== Mus musculus Protein p13 MTCP-1 (Mtcp1) ==

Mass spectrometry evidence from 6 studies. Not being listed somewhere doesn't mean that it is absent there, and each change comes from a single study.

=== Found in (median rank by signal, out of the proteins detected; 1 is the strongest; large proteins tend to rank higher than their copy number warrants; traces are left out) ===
glomerulus: #2800 of 7400 (2 studies, 2600 to 3000)
microglia: #4200 of 8000 (2 studies, 3300 to 5100)

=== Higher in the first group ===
Myc knockout vs control — splenic follicular B cells from mice, sorted and activated in culture with anti-IgM and IL-4 for 24 h — 5.2x (n=3)

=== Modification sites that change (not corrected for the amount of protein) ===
Y25 phosphotyrosine (Q60945): Fgfr2 lacking exon 18 vs full-length Fgfr2 — mouse NMuMG mammary epithelial cells stably expressing the indicated construct — quantified only in Fgfr2-FL (n=3)